pabpc1a Polyadenylate-binding protein 1A, Danio rerio [F1QB54]

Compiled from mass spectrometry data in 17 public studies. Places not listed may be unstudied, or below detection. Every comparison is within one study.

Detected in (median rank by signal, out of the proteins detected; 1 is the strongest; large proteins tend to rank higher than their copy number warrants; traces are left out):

- PAC2 cells | no. 80 of 6400 (1 study)
- retina | no. 76 of 1300 (1 study)
- sperm | no. 230 of 4700 (1 study)
- liver | no. 380 of 5200 (1 study)
- testis | no. 200 of 1100 (1 study)
- embryo | no. 430 of 3800 (3 studies, 180 to 680)
- endothelial cells | no. 320 of 2000 (1 study)
- brain | no. 230 of 800 (1 study)
- larval trunk | no. 680 of 5700 (1 study)
- eye | no. 470 of 2700 (1 study)
- larva | no. 330 of 1300 (3 studies, 120 to 650)
- atrium | no. 700 of 5300 (1 study)
- ventricle | no. 1100 of 5000 (1 study)
- gastrointestinal tract | no. 720 of 1700 (1 study)

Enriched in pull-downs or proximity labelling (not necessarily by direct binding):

- AHA-labeled (4 mM, 48 h) vs unlabeled control, in BONCAT (DBCO-agarose click) pull-downs from whole zebrafish larvae: 5.7-fold (n=3)
- AHA-labeled (12 h, day) vs unlabeled control, in BONCAT (DBCO-agarose click) pull-downs from whole zebrafish larvae: 2.6-fold (n=3)
- AHA-labeled (12 h, night) vs unlabeled control, in BONCAT (DBCO-agarose click) pull-downs from whole zebrafish larvae: 4.2-fold (n=3)